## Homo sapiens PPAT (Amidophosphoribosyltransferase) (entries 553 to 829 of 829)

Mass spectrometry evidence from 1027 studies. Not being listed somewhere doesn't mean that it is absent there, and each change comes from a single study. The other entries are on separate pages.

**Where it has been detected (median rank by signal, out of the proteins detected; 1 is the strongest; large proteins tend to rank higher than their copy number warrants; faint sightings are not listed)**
HPNE cells  #2900 of 4900 (1 study)
perirhinal cortex  #2900 of 4900 (1 study)
kidney endothelial cells  #3800 of 8500 (1 study)
endothelial colony forming cells  #3800 of 8300 (1 study)
skin fibroblasts  #3100 of 5700 (3 studies, 2300 to 4600)
KGN cells  #2800 of 4600 (2 studies, 2700 to 3000)
sperm  #3000 of 5000 (3 studies, 2500 to 3300)
lung endothelial cells  #3900 of 8500 (1 study)
oral squamous cell carcinoma  #2800 of 4600 (1 study)
bronchial epithelial cells  #3100 of 5500 (1 study)
head and neck squamous cell carcinoma tumor  #4000 of 9200 (1 study)
soleus muscle  #3200 of 5800 (1 study)
breast  #3400 of 6600 (2 studies, 2400 to 4500)
liver  #3300 of 6000 (7 studies, 2400 to 3800)
microglia  #3600 of 7200 (1 study)
kidney cortex  #3300 of 6200 (1 study)
CHME3 cells  #2600 of 3800 (1 study)
peripheral blood AML blasts  #3200 of 5500 (1 study)
A549-ACE2 cells (Homo sapiens with Severe acute respiratory syndrome-related coronavirus)  #3000 of 4800 (1 study)
THP-1 cells (Homo sapiens with Semliki Forest virus)  #3000 of 4900 (1 study)
CD4+ CAR-T cells  #3100 of 5100 (1 study)
astrocytes (Homo sapiens with Severe acute respiratory syndrome coronavirus 2)  #3200 of 5600 (1 study)
hippocampal graft (Homo sapiens with Mus musculus)  #3800 of 7600 (1 study)
high-grade glioma  #2900 of 4600 (1 study)
tumor  #3400 of 6200 (1 study)
bronchial epithelial cells (Homo sapiens with Severe acute respiratory syndrome-related coronavirus)  #3200 of 5400 (1 study)
bronchial epithelial cells (Homo sapiens with Severe acute respiratory syndrome coronavirus 2)  #3300 of 5400 (1 study)
astrocytes (Homo sapiens with Human immunodeficiency virus 1 with Severe acute respiratory syndrome coronavirus 2)  #3300 of 5600 (1 study)
pleura  #3300 of 5500 (1 study)
jejunal enterocytes  #3600 of 6200 (1 study)
SK-MEL-239 cells  #3100 of 4700 (1 study)
CD4+CCR6+ T cells  #3200 of 5000 (1 study)
LGG275 astrocytoma cells  #3300 of 5300 (1 study)
astrocytes  #3400 of 5600 (1 study)
synovial membrane  #3900 of 7000 (1 study)
skin organoid epidermis  #3900 of 7100 (1 study)
colon mucosa  #3300 of 4900 (1 study)
transplanted colon organoids  #3200 of 4700 (1 study)
adrenal gland  #4000 of 6900 (2 studies, 3800 to 4200)
liver endothelial cells  #4500 of 8400 (1 study)
cultured adipocytes  #3900 of 6000 (1 study)
SEM cells  #4600 of 8100 (1 study)
pancreatic stroma  #3700 of 5300 (1 study)
temporal cortex  #3700 of 5300 (1 study)
cardiac endothelial cells  #4800 of 8400 (1 study)
DKFZ-BT40 cells  #3900 of 5600 (1 study)
PEO1 cells  #4200 of 6300 (1 study)
OV231 cells  #4500 of 7200 (1 study)
blood outgrowth endothelial cells  #4900 of 8300 (1 study)
TIG-3 cells  #4400 of 6700 (1 study)
proximal tubular epithelial cells  #4400 of 6400 (1 study)
fibroblasts (Homo sapiens with Human betaherpesvirus 5)  #4600 of 6900 (1 study)
N/TERT-1 keratinocytes  #4800 of 6900 (1 study)

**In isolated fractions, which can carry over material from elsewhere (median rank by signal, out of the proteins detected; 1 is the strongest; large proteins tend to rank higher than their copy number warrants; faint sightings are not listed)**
HEK293T cells, gel filtration complex fractions  #130 of 1500 (1 study)
HEK293F cells, cytoplasm  #420 of 5700 (1 study)
HCT116 cells, cytoplasm  #310 of 2700 (1 study)
LNCaP cells, extracellular vesicles  #400 of 3800 (1 study)
PC-3 cells, extracellular vesicles  #440 of 3600 (1 study)
HEK293 cells, soluble fraction  #490 of 4300 (1 study)
angular gyrus, sarkosyl-insoluble fraction  #510 of 4000 (1 study)
HEK293 cells, cytosol  #500 of 3500 (1 study)
HEK293F cells, cytosol  #460 of 2900 (1 study)
MHCCLM3 cells, extracellular vesicles  #340 of 1500 (1 study)
LS1034 cells, culture medium  #840 of 5700 (1 study)
SW480 cells, extracellular vesicles  #520 of 2000 (1 study)
Jurkat cells, extracellular vesicles  #650 of 3100 (2 studies, 470 to 820)
fibroblasts, cytosol (Homo sapiens with Murine respirovirus)  #900 of 5900 (1 study)
hippocampus, lysis buffer extract  #780 of 4300 (1 study)
fibroblasts, cytosol  #920 of 6100 (1 study)
K562 cells, NP-40-soluble fraction  #960 of 5400 (1 study)
RKO cells, culture medium  #630 of 2200 (1 study)
HEK293 cells, culture medium  #700 of 2500 (1 study)
NGP cells, plasma membrane  #1000 of 5500 (1 study)
Expi293F cells, extracellular vesicles  #740 of 2900 (1 study)
HCT116 cells, culture medium  #700 of 2400 (2 studies, 690 to 710)
T128 cells, cell surface  #820 of 2800 (1 study)
K562 cells, lysosomal insoluble fraction  #960 of 3600 (1 study)
neuroblastoma xenograft, plasma membrane  #950 of 3300 (1 study)
HBEC34-KT cells, culture medium  #1200 of 5000 (1 study)
A549 cells, late endosomes (Homo sapiens with Influenza A virus)  #1400 of 7200 (1 study)
BLaER1 cells, chromatin  #1200 of 4800 (1 study)
LAPC-4 cells, extracellular vesicles  #1300 of 5600 (1 study)
BEAS-2B cells, cytoplasm  #1100 of 3800 (1 study)
Huh7 cells, cytoplasm  #1300 of 5700 (1 study)
hippocampus, RIPA buffer extract  #1200 of 4200 (1 study)
lung cancer cell lines, culture medium  #1200 of 4100 (1 study)
retina, lysis buffer extract  #1200 of 4400 (1 study)
MDA-MB-231 cells, cytosol  #1200 of 4200 (1 study)
HEK293T cells, microsomes  #1600 of 6400 (1 study)
SW480 cells, culture medium  #1500 of 5100 (1 study)
A549 cells, early endosomes (Homo sapiens with Influenza A virus)  #2000 of 7400 (1 study)

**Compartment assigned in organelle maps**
cytosol  U2OS cells, Flp-In 293 cells, HEK293 cells, SGBS adipocytes, SGBS preadipocytes, iNeurons, CFBE41o- cells, A549 cells

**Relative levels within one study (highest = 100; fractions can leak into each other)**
LCC2 cells 100, HCC1569 cells 90, MCF7 cells 88, SK-BR-3 cells 77, down to HCC70 cells 55
induced pluripotent stem cells 100, embryoid bodies 98, foreskin fibroblasts 35
embryoid bodies 100, embryonic stem cells 99, foreskin fibroblasts 56
embryonic stem cells 100, embryoid bodies 73, foreskin fibroblasts 50
Caki-1 cells 100, ACHN cells 66, ECRF24 cells 64, A-498 cells 20, down to Caki-2 cells 19
Kasumi-1 cells 100, HEL92.1.7 cells 61, SET-2 cells 60, HL-60 cells 54, down to KG-1 cells 16
A375 cells 100, SK-MEL-1 cells 82, SH-4 cells 78, G-361 cells 64, down to SK-MEL-3 cells 34
ALL-PO cells 100, TANOUE cells 80, P30-OHKUBO cells 71, Jurkat cells 69, down to COG-LL-317 cells 38
embryonic stem cells 100, 2102Ep cells 36
HEK293T cells 100, Jurkat cells 90, SK-N-AS cells 85, CAL-33 cells 43
HCT116 cells 100, HEK293T cells 87, U2OS cells 74, RPE1 cells 38
HLE cells 100, Hep3B cells 98, HepG2 cells 96, HLF cells 88, down to SNU-387 cells 34
K562 cells 100, A431 cells 80, Jurkat cells 72, SK-MEL-2 cells 45, down to NCI-H2030 cells 23
Panc 10.05 cells 100, MIA PaCa-2 cells 52, SW1990 cells 44, PANC-1 cells 40, down to AsPC-1 cells 24
K562 cells 100, LNCaP cells 91, U2OS cells 85, RKO cells 77, down to GAMG cells 8
HLE cells 100, Hep3B cells 98, HepG2 cells 96, HLF cells 88, down to SNU-387 cells 33
NCI-H23 cells culture medium 100, NCI-H1975 cells culture medium 49, NCI-H1437 cells culture medium 48
A2780 cells 100, ES-2 cells 57, IGROV1 cells 56, NIH:OVCAR-3 cells 50, down to SK-OV-3 cells 20
fractions of neural stem cells: cytosol 100, whole 95, nucleus 22
K562 cells 100, MOLM-16 cells 58, NOMO-1 cells 36
fractions of MDA-MB-231 cells: small extracellular vesicles 100, motile vesicles 67, blebbisomes 48, large extracellular vesicles 34

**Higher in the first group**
human 22Rv1 prostate cancer cells vs human RWPE-1 benign prostate epithelial cells | 22Rv1 prostate cancer cells vs benign RWPE-1 cells, both in MEM | 2.3-fold (n=3)
human C3A hepatocellular carcinoma cells | 3D culture vs 2D culture | 2.1-fold (n=3)
human Calu-3 cells | SARS-CoV-2 infection (24 h) vs mock | 1.7-fold (n=3)
human Calu-3 lung adenocarcinoma cells | alpha variant SARS-CoV-2 (7 days) vs not infected | 1.6-fold (n=3)
normal human dermal fibroblasts cultured in vitro | conversion into adipocyte-like cells vs non-converted fibroblasts | 5.4-fold (n=6)
human HEK293T cells | MG132 vs DMSO in cysteine-free medium | 1.9-fold (n=4)
lysosomes purified from human HEK293T cells | LYSET knockout vs wild type | 1.9-fold (n=3)
human HT-29 colorectal adenocarcinoma cells | 25 µM mitragynine (24 h) vs DMSO vehicle | 1.8-fold (n=5)
H9 human embryonic stem cells differentiating into induced neurons by NGN2 induction | day 1 vs day 0 of neuronal differentiation | 1.5-fold (n=2)
H9 human embryonic stem cells differentiating into induced neurons by NGN2 induction | day 2 vs day 0 of neuronal differentiation | 1.4-fold (n=2)
human induced pluripotent stem cells 201B7 vs human dermal fibroblasts HDF1388 in culture | iPSC 201B7 vs parental dermal fibroblasts | 7.7-fold (n=3)
small extracellular vesicles from the supernatant of human iPSC-derived astrocytes | JC polyomavirus infection (day 14) vs mock infection | 1.8-fold (n=4)
small extracellular vesicles from the supernatant of human iPSC-derived astrocytes | JC polyomavirus infection (day 21) vs mock infection | 2.3-fold (n=4)
small extracellular vesicles from the supernatant of human iPSC-derived astrocytes | JC polyomavirus infection (day 28) vs mock infection | 2.9-fold (n=4)
lysosomes isolated by Lyso-IP from human K562 CRISPRi cells (total lysosomal extract) | ATP6V1E1 knockdown vs non-targeting control | 1.3-fold (n=3)
human LNCaP prostate cancer cells vs human RWPE-1 benign prostate epithelial cells | LNCaP prostate cancer cells vs benign RWPE-1 cells, both in MEM | 2.5-fold (n=3)
lung tissue of non-small cell lung cancer patients | lung tumor vs normal tumor-adjacent tissue | 2.1-fold (n=25)
extracellular vesicles secreted by human MOLM-14 acute myeloid leukemia cells | 100 nM crenolanib vs DMSO control | 1.4-fold (n=3)
extracellular vesicles secreted by human MOLM-14 acute myeloid leukemia cells | 10 nM crenolanib plus 50 nM HPI-1 vs DMSO control | 1.5-fold (n=3)
human SK-BR-3 breast cancer cells | lapatinib plus human serum vs lapatinib alone | 1.8-fold (n=2)
in vitro stimulated primary human T cells | chronic vs acute stimulation at day 6 | 1.7-fold (n=3)
in vitro stimulated primary human T cells | chronic vs acute stimulation at day 8 | 2.2-fold (n=3)
post-mortem middle temporal lobe grey matter from human donors | early-onset Alzheimer's disease vs age-matched cognitively unimpaired younger controls | 2-fold (n=11)
human U-2 OS osteosarcoma cells | CPSF6 knockdown vs non-silencing control, both at 37 °C | 1.6-fold (n=4)
human U-2 OS osteosarcoma cells | CPSF6 knockdown vs non-silencing control, both at 39 °C | 1.5-fold (n=4)
tissue-engineered human veins | reconditioning with whole blood vs decellularized | 1.6-fold (n=15)

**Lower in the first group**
human A375 melanoma cells | auranofin vs untreated control | 3.2-fold (n=3)
human A375 melanoma cells | riboflavin-deficient vs 1 µM riboflavin medium, 96 h | 2.7-fold (n=5)
human A375 melanoma cells | riboflavin-deficient vs 1 µM riboflavin medium, 144 h | 7.9-fold (n=5)
human A549 lung adenocarcinoma cells | bleomycin (60 ug/mL, 72 h) vs DMSO control | 1.5-fold (n=5)
extracellular vesicles isolated from human amniotic fluid | term vs second trimester gestation | 1.9-fold (n=6)
human ASC/TERT1 adipose-derived mesenchymal stem cells carrying a control shRNA vector | osteogenic induction for 14 days vs growth medium (day 0), control shRNA cells | 1.7-fold (n=3)
primary human brain microvascular endothelial cells expanded in culture | 100 µM paraquat (24 h) vs untreated | 1.8-fold (n=3)
human BT-549 breast cancer cells vs human MCF-10A breast epithelial cells | BT-549 triple-negative breast cancer cells vs non-tumorigenic MCF-10A cells | 2.2-fold (n=9)
primary human coronary artery endothelial cells cultured for 7 days | 1% O2 vs 20% O2 for 7 days | 2.1-fold (n=5)
10-week cortical organoids differentiated from human induced pluripotent stem cells vs human induced pluripotent stem cells (UCLiOO017-A-1 line) | cortical organoids (IDMA medium) vs undifferentiated iPSCs | 1.9-fold (n=3)
10-week cortical organoids differentiated from human induced pluripotent stem cells vs human induced pluripotent stem cells (UCLiOO017-A-1 line) | cortical organoids (BrainPhys medium) vs undifferentiated iPSCs | 4.8-fold (n=3)
CT5-3hTERT cancer-associated fibroblast spheroids | everolimus vs DMSO | 1.6-fold (n=3)
CT5-3hTERT cancer-associated fibroblast spheroids | luminespib vs DMSO | 1.7-fold (n=3)
CT5-3hTERT cancer-associated fibroblast spheroids | omipalisib vs DMSO | 1.6-fold (n=3)
human neocortex-derived neuroepithelial stem cell cultures | 30 days of differentiation vs undifferentiated stem cells | 2.4-fold (n=3)
human neocortex-derived neuroepithelial stem cell cultures | 60 days of differentiation vs undifferentiated stem cells | 2.9-fold (n=3)
human neocortex-derived neuroepithelial stem cell cultures | 90 days of differentiation vs undifferentiated stem cells | 2-fold (n=3)
human neocortex-derived neuroepithelial stem cell cultures | 120 days of differentiation vs undifferentiated stem cells | 6.7-fold (n=2)
embryoid bodies differentiated from human HS980 embryonic stem cells vs human HS980 embryonic stem cells | embryoid body differentiation vs undifferentiated stem cells | 1.4-fold (n=3)
microdissected parenchymal regions of pancreas from pancreatic ductal adenocarcinoma patients | neoplastic parenchyma vs histologically healthy acinar parenchyma | 2-fold (n=9)
human GSC456 glioblastoma stem cells | YRDC knockdown vs control knockdown, both in high threonine medium | 1.5-fold (n=4)
human Hap1 cells | chloroquine vs untreated | 1.8-fold (n=2)
human Hap1 cells | chloroquine vs untreated, both DDI2 knockout | 1.7-fold (n=2)
human HCC827 lung adenocarcinoma cells | gefitinib-resistant HCC827/GR vs parental HCC827 | 18-fold (n=3)
human HCT116 colorectal carcinoma cells | Melissa officinalis extract (375 µg/ml, 48 h) vs vehicle control | 1.7-fold (n=3)
human HCT116 colorectal carcinoma cells | auranofin vs untreated control | 2.1-fold (n=3)
human HEK293 cells | MRPS27 knockout vs wild type | 2-fold (n=4)
human HEK293T cells | cPDS vs untreated | 1.6-fold (n=5)
human induced pluripotent stem cells undergoing hepatogenic differentiation | day 12 of hepatogenic differentiation vs day 0 undifferentiated | 4-fold (n=4)
human induced pluripotent stem cells undergoing hepatogenic differentiation | day 12 of HC3X differentiation vs day 0 undifferentiated | 3.2-fold (n=4)
human induced pluripotent stem cells undergoing hepatogenic differentiation | day 20 of HC3X differentiation vs day 0 undifferentiated | 5.7-fold (n=4)
immortalized human gingival keratinocyte HGEK-16 cells | HK83 Δhcp vs wild-type HK83, both with A. actinomycetemcomitans JP2 | 1.7-fold (n=6)
immortalized human gingival keratinocyte HGEK-16 cells | HK83 Δtle5 Δglh vs wild-type HK83, both with A. actinomycetemcomitans JP2 | 1.7-fold (n=6)
human HT-1080 fibrosarcoma cells | RSL3 vs vehicle (DMSO) | 1.5-fold (n=3)
human HT-1080 cells | PSTK knockout vs wild type | 1.7-fold (n=5)
human HT-1080 cells | PSTK knockout vs wild type, both treated with BSO | 1.8-fold (n=5)
serum-free conditioned medium of human HTB94 chondrosarcoma cells | ADAM15 siRNA knockdown vs non-targeting control siRNA | 1.9-fold (n=3)
human hTERT RPE-1 retinal pigment epithelial cells | ionizing radiation-induced senescence vs proliferating cells | 1.6-fold (n=4)
human imBMEP-A immortalized bone marrow erythroid progenitor cells | day 7 vs day 0 of differentiation | 4.9-fold (n=8)
proliferative early-passage human IMR90 lung fibroblasts | Inflachromene (5 days) vs untreated | 5.1-fold (n=3)
proliferative early-passage human IMR90 lung fibroblasts | DMAG-17 (3 days) vs untreated | 1.9-fold (n=3)
induced hepatocytes differentiated from human iPSCs in culture vs human induced pluripotent stem cells | induced hepatocytes vs iPSCs, both control | 5.9-fold (n=5)
human hiPSC-derived Ngn2-induced neurons vs human hiPSCs | Ngn2-induced neurons (18 days) vs hiPSCs | 3.8-fold (n=2)
H9 human embryonic stem cells differentiating into induced neurons by NGN2 induction | day 6 vs day 0 of neuronal differentiation | 1.3-fold (n=2)
H9 human embryonic stem cells differentiating into induced neurons by NGN2 induction | day 10 vs day 0 of neuronal differentiation | 1.6-fold (n=2)
human iPSC-derived NGN2-induced glial-free excitatory neurons (igNeurons) differentiated from iPSCs | 9 days of differentiation vs undifferentiated iPSCs | 2.6-fold (n=3)
human iPSC-derived NGN2-induced glial-free excitatory neurons (igNeurons) differentiated from iPSCs | day 40 neurons vs undifferentiated iPSCs | 3.2-fold (n=3)
human iPSC-derived cells carrying doxycycline-inducible NGN2, cultured feeder-free | day 7 of neuronal induction vs undifferentiated iPSCs | 2.6-fold (n=3)
human iPSC-derived cells carrying doxycycline-inducible NGN2, cultured feeder-free | day 14 of neuronal induction vs undifferentiated iPSCs | 2.7-fold (n=3)
human iPSC-derived cardiomyocytes | day 60 vs day 5 of maturation, wild type | 10-fold (n=3)
human iPSC-derived cardiomyocytes | day 60 vs day 5 of maturation, cTnC D65A mutant | 13-fold (n=3)
human iPSC-derived endothelial cells vs human induced pluripotent stem cells | iPSC-derived endothelial cells (day 21) vs undifferentiated iPSCs | 4.5-fold (n=3)
human induced pluripotent stem cells differentiated into keratinocytes in culture | day 17 of differentiation vs day 0 | 3.4-fold (n=5)
human KOLF2.1J iPSCs differentiated into neurons in culture | day 3 of neuronal differentiation vs undifferentiated iPSCs | 1.6-fold (n=5)
human KOLF2.1J iPSCs differentiated into neurons in culture | day 7 of neuronal differentiation vs undifferentiated iPSCs | 3.4-fold (n=5)
human KOLF2.1J iPSCs differentiated into neurons in culture | day 10 of neuronal differentiation vs undifferentiated iPSCs | 2.7-fold (n=5)
human KOLF2.1J iPSCs differentiated into neurons in culture | day 14 of neuronal differentiation vs undifferentiated iPSCs | 2.7-fold (n=5); this study has 2 more such comparisons
human NGN3-inducible iPSC-derived neurons (NGN3m line) differentiated in culture | day 5 vs day 0 of doxycycline-induced NGN3 differentiation | 2.4-fold (n=3)
human NGN3-inducible iPSC-derived neurons (NGN3m line) differentiated in culture | day 5 vs day 3 of doxycycline-induced NGN3 differentiation | 2.2-fold (n=3)
human Ff-I01 iPSCs differentiated into hepatocyte-like cells in 2D culture | day 4 of differentiation vs day 0 iPSCs | 1.8-fold (n=2)
human Ff-I01 iPSCs differentiated into hepatocyte-like cells in 2D culture | day 7 of differentiation vs day 0 iPSCs | 4.3-fold (n=3)
human Ff-I01 iPSCs differentiated into hepatocyte-like cells in 2D culture | day 9 of differentiation vs day 0 iPSCs | 4.8-fold (n=3)
human Ff-I01 iPSCs differentiated into hepatocyte-like cells in 2D culture | day 11 of differentiation vs day 0 iPSCs | 5.3-fold (n=3); this study has 3 more such comparisons
human jejunal enteroids derived from adult stem cells | basal-out suspension culture vs Matrigel culture, both in differentiation medium for 6 days | 2-fold (n=4)
human jejunal enteroids derived from adult stem cells | apical-out suspension culture vs Matrigel culture, both in differentiation medium for 6 days | 3.3-fold (n=4)
human K562 cells with SNORD127 gene inactivated | PMA vs untreated, in SNORD127-inactivated cells | 2.2-fold (n=3)
human K562 cells with SNORD98 gene inactivated | PMA vs untreated, in SNORD98-inactivated cells | 1.7-fold (n=4)
human K562 cells with SNORD91A gene inactivated | PMA vs untreated, in SNORD91A-inactivated cells | 1.8-fold (n=4)
human LM3 hepatocellular carcinoma cells | MALAT1 knockdown vs negative control | 1.5-fold (n=3)
human LNCaP cells grown in charcoal-stripped serum medium | 10 nM R1881 vs ethanol vehicle | 1.9-fold (n=3)
human LUHMES cells differentiated towards neurons in culture | day 15 of differentiation vs day 0, wild type | 2.2-fold (n=3)
human MCF10A cells | TGF-β1 (10 days) vs untreated | 1.4-fold (n=2)
human MCF-7 breast cancer cells FACS-sorted from 3D spheroids | co-culture with neural progenitor cells vs spheroids alone | 1.4-fold (n=4)
human MDA-MB-231 breast cancer cells | Melbourne Medium vs conventional DMEM, both in 2D culture | 2.7-fold (n=4)
human MDA-MB-231 triple-negative breast cancer cells | TR-57 (150 nM, 48 h) vs DMSO vehicle | 2.8-fold (n=11)
primary human myotubes differentiated in culture from skeletal muscle myoblasts in serum-free medium | IGF1 supplementation vs none, day 9 of differentiation | 1.9-fold (n=4)
primary human myotubes differentiated in culture from skeletal muscle myoblasts in serum-free medium | day 10 vs day 1 of differentiation, with IGF1 | 3.7-fold (n=4)
human PaTu-8902 pancreatic cancer cells | 5 uM brequinar (24 h) vs DMSO | 1.4-fold (n=3)
human PaTu-8902 pancreatic cancer cells | 500 nM brequinar (7 days) vs DMSO | 1.4-fold (n=3)
human RD-ES Ewing sarcoma cells with doxycycline-inducible EWSR1-FLI1 shRNA | doxycycline-induced EWSR1-FLI1 knockdown vs untreated | 1.9-fold (n=3)
human ReNcell neural stem cells differentiated into neurons | day 3 vs day 0 of neuronal induction, 2D culture | 1.4-fold (n=2)
human ReNcell neural stem cells differentiated into neurons | day 18 vs day 0 of neuronal induction, 3D culture | 1.4-fold (n=2)
human SH-SY5Y neuroblastoma cells | retinoic acid (7 days) vs vehicle | 3.2-fold (n=3)
human SH-SY5Y neuroblastoma cells | differentiated vs undifferentiated, wild type | 2.3-fold (n=3)
human SH-SY5Y neuroblastoma cells | FT671 vs DMSO, undifferentiated | 2-fold (n=3)
human SH-SY5Y neuroblastoma cells | retinoic acid in 10% FBS for 6 days vs undifferentiated | 2-fold (n=3)
human SH-SY5Y neuroblastoma cells | retinoic acid then retinoic acid plus TPA in 10% FBS for 6 days vs undifferentiated | 2-fold (n=3)
human SH-SY5Y neuroblastoma cells | retinoic acid in 3% FBS for 6 days vs undifferentiated | 1.8-fold (n=3)
human SH-SY5Y neuroblastoma cells | retinoic acid then retinoic acid plus TPA in 3% FBS for 6 days vs undifferentiated | 1.8-fold (n=3)
human SUM159 breast cancer cells | MZ1-resistant vs parental | 1.6-fold (n=4)
PMA-differentiated human THP-1 macrophages vs human THP-1 cells | PMA-differentiated M0 macrophages vs undifferentiated THP-1 monocytes | 2.9-fold (n=3)
culture supernatant of human U937 cells | TNF plus Smac mimetic plus IDN-6556 (7 h) vs untreated | 1.7-fold (n=4)
human umbilical vein endothelial cells (HUVEC) cultured under flow or static conditions | laminar shear stress vs static | 3.4-fold (n=4)
human umbilical vein endothelial cells (HUVEC) cultured under flow or static conditions | oscillatory shear stress vs static | 2.7-fold (n=4)
human UM-Chor1 chordoma cells expressing Cas9 | TBXT-inhibiting DARPin D4 vs control DARPin E3_5, both with IGFBP3 knockout | 1.5-fold (n=3)
human WaGa Merkel cell carcinoma cells | TA shRNA knockdown vs no knockdown, both with doxycycline for 9 days | 1.7-fold (n=3)
human WaGa Merkel cell carcinoma cells | TA shRNA knockdown vs wild type (10 days) | 2.1-fold (n=3)

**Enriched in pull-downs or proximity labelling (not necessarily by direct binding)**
streptavidin pull-downs of biotinylated proteins from human cells with doxycycline-inducible TurboID fusions | RAF1 catalytic domain-TurboID vs GFP-TurboID, both serum starved for 20 h | 2.7-fold (n=3)
PPAT co-immunoprecipitations from human MTHFD1 K56R cells vs IgG co-immunoprecipitations from human MTHFD1 K56R cells | PPAT antibody vs IgG control | 130-fold (n=3)
streptavidin pull-downs of probe-labeled proteins from HEK293 cell lysate | 10 µM P4:30 probe vs DMSO without probe | 2.2-fold (n=4, technical repeats)
streptavidin pull-downs from human HEK293 Flp-In cells expressing doxycycline-induced TurboID-NUDT5, grown with adenosine and biotin vs streptavidin pull-downs from human HEK293 Flp-In cells expressing doxycycline-induced TurboID-GFP, grown with adenosine and biotin | TurboID-NUDT5 vs TurboID-GFP | 50-fold (n=3)
anti-GFP pull-downs from human HEK293T cells transiently expressing GFP-fusion proteins | GFP-TRIB2 pull-down vs GFP alone | 6.1-fold (n=3)
streptavidin pull-downs of APEX2-labelled proteins from doxycycline-induced human HEK293T cells expressing APEX2 fusion constructs | wild-type TTP-APEX2 pull-down vs GFP-APEX2 control | 2.3-fold (n=3)
BioID2 streptavidin pull-downs from human HEK293T cells | BioID2-LRRK2 pull-down vs BioID2 tag alone | 3-fold (n=9)
anti-FLAG pull-downs from human HEK293T cells | NUDT5-FLAG pull-down vs GFP-3xFLAG alone | 3.7-fold (n=2)
anti-FLAG pull-downs from human HEK293T cells | NUDT5-3xFlag pull-down vs untagged control pull-down | 410-fold (n=3, technical repeats)
anti-FLAG pull-downs from human HEK293T cells | NUDT5 Y74F-3xFlag pull-down vs untagged control pull-down | 480-fold (n=3, technical repeats)
affinity purifications from immortalized normal human astrocytes | CCDC88A-ALK pull-down vs empty vector pull-down | 2.5-fold (n=3)
affinity purifications from immortalized normal human astrocytes | PPP1CB-ALK pull-down vs empty vector pull-down | 2.1-fold (n=3)
probe-labelled proteins enriched by NeutrAvidin pull-down from human Jurkat cells | probe 5f (2 µM, 1 h) vs DMSO | 3.7-fold (n=3)

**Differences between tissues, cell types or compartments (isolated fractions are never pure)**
Homo sapiens | embryonal carcinoma cells vs foreskin fibroblasts | quantified only in EC cells (n=3)
Homo sapiens A549 cells | late vs early endosomes, infected without amphotericin B | 1.6-fold higher (n=3)
extracellular vesicles isolated by density gradient from postmortem brain tissue of individuals with Alzheimer's disease | density fraction 4 (endo-lysosomal-enriched EVs) vs fraction 1 (plasma membrane-enriched EVs) | 2.2-fold lower (n=8)
extracellular vesicles isolated by density gradient from postmortem brain tissue of individuals with Alzheimer's disease | density fraction 8 vs fraction 1 | 4.1-fold lower (n=5)
archival FFPE triple-negative breast cancer tissue, laser-microdissected cellular neighborhoods | immune-enriched vs tumor-enriched cellular neighborhood | 1.7-fold lower (n=4)
Homo sapiens CD4+ T cells | nucleus vs cytosol, resting cells | 3.2-fold lower (n=3)
Homo sapiens CD4+ T cells | membrane/organelle fraction vs cytosol, resting cells | 3.1-fold lower (n=3)
cortical brain tissue of healthy adult humans | isolated cerebral vessels vs bulk cortical tissue | 8.7-fold lower (n=4)
Homo sapiens cultured cells | nucleus vs cytoplasm in mock-infected cells | 9.9-fold lower (n=4)
conditioned medium of human DiFi colorectal cancer cells | supermeres vs extracellular vesicle pellet, 3D culture | quantified only in EV pellet 3D (n=3)
Homo sapiens | embryonic stem cells vs foreskin fibroblasts | quantified only in hESCs (n=3)
Homo sapiens | fibroblasts vs embryonic stem cells | 2.8-fold lower (n=3)
Homo sapiens | fibroblasts vs iPSCs | 2.8-fold lower (n=3)
Homo sapiens | foreskin fibroblasts vs H9 embryonic stem cells | 1.7-fold lower (n=3)
Homo sapiens | foreskin fibroblasts vs HS980 embryonic stem cells | 2-fold lower (n=3)
Homo sapiens HEK293F cells | nuclear fraction vs cytoplasmic fraction | 9.7-fold lower (n=4)
Homo sapiens | Huh-7 Lunet hepatoma cells vs HEK293 cells | 2-fold lower (n=4)
Homo sapiens | HUVECs vs iPSCs | 5.4-fold lower (n=3)
Homo sapiens | MCF-7 vs HEK293 cells | 1.6-fold lower (n=3)
human neural stem cells | nucleus vs whole cell input | 3.3-fold lower (n=4)
human neural stem cells | nucleus vs cytosol | 4-fold lower (n=4)
Homo sapiens | hSYN1::dTomato+ neurons vs SOX2::EGFP+ progenitors at day 40 | 1.9-fold lower (n=3)
Homo sapiens | hSYN1::dTomato+ neurons vs SOX2::EGFP+ progenitors at day 90 | 1.4-fold lower (n=3)
Homo sapiens | islets vs exocrine tissue, non-pregnant | 1.5-fold lower (n=6)
Homo sapiens | PC3 vs 22RV1 cells, both vehicle controls in full medium | 2.3-fold higher (n=2)
Homo sapiens trophectoderm stem cells | extruded nanovesicles vs whole cell lysate | 3.2-fold lower (n=5)

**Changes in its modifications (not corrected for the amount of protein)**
K423 acetylation (Q06203): human HAP1 cells | HDAC3 knockout with catalytically inactive HDAC3 vs wild type | 1.6-fold lower (n=3)
K62 acetylation (Q06203): human HAP1 cells | HDAC3 knockout with catalytically inactive HDAC3 vs wild type | 1.4-fold lower (n=3)